Title: Cer 18:0;O3/24:0

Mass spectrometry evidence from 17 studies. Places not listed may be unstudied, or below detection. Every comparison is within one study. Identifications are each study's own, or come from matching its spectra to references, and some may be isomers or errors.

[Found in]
  liver (Mus musculus)  2 studies
  bulb (Allium sativum)  1 study
  skeletal muscle (Danio rerio)  1 study
  fruit (Fragaria x ananassa)  1 study
  whole body (Haemonchus contortus)  1 study
  subcutaneous adipose tissue (Homo sapiens)  1 study
  visceral adipose tissue (Homo sapiens)  1 study
  bone (Homo sapiens)  1 study
  intestinal lumen (Homo sapiens)  1 study
  stool (Homo sapiens)  1 study
  A375 cells (Homo sapiens)  1 study
  aortic valve (Homo sapiens)  1 study
  dorsolateral prefrontal cortex (Homo sapiens)  1 study
  leaf (Lactuca sativa)  1 study
  fruit (Malus domestica)  1 study
  epididymal adipose tissue (Mus musculus)  1 study
  cerebral cortex (Mus musculus)  1 study
  skeletal muscle (Mus musculus)  1 study
  lung (Mus musculus)  1 study
  heart (Mus musculus)  1 study
  liver tumor (Mus musculus)  1 study
  bone marrow-derived macrophages (Mus musculus)  1 study
  leaf (Ocimum basilicum)  1 study
  blood serum (Rattus norvegicus)  1 study
  fruit (Solanum lycopersicum)  1 study

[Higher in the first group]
  calcific vs mildly diseased section — tricuspid aortic valve tissue from female patients with fibro-calcific aortic valve disease — 2× (n=6)
  lauric acid-rich diet vs normal chow, both with vehicle — plasma of female mice with experimental autoimmune encephalomyelitis — 2.2× (n=9)
  skeletonised bone after 219-872 days outdoors vs fresh bone before placement — anterior midshaft tibial cortical bone of human female body donors — 6.6× (n=4)

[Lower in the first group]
  LPS plus IFNγ vs untreated — bone marrow-derived macrophages from mice — 1.9× (n=4)
  aged (112 weeks) vs young (8 weeks) — cerebral cortex of male C57BL/6J mice — 1.6× (n=5)